**spna2 (Spectrin alpha, non-erythrocytic 1) in Danio rerio [A3FG33]**

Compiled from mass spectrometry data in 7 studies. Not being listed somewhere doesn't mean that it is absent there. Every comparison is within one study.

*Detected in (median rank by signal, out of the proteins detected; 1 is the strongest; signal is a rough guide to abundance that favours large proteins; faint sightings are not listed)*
- atrium	rank 23 of 5300 (1 study)
- ventricle	rank 23 of 5000 (1 study)
- larva	rank 13 of 1300 (1 study)
- heart ventricle	rank 49 of 440 (1 study)
- larval trunk	rank 240 of 5700 (1 study)
- endothelial cells	rank 300 of 2000 (1 study)
- liver	rank 550 of 5200 (1 study)
- embryo	rank 700 of 7700 (1 study)

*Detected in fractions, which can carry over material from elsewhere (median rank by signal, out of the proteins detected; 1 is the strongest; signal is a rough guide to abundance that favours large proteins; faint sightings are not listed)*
- heart ventricle, half-decellularized extracellular matrix	rank 16 of 370 (1 study)
- heart ventricle, decellularized extracellular matrix	rank 29 of 360 (1 study)

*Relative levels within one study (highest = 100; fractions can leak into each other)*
- fractions of heart ventricle: half-decellularized extracellular matrix 100, decellularized extracellular matrix 84, whole 35

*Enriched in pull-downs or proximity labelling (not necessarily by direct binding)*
- fully decellularized vs native whole ventricles — ventricles of adult zebrafish hearts — 2.3-fold (n=3)
- half-decellularized vs native whole ventricles — ventricles of adult zebrafish hearts — 3-fold (n=3)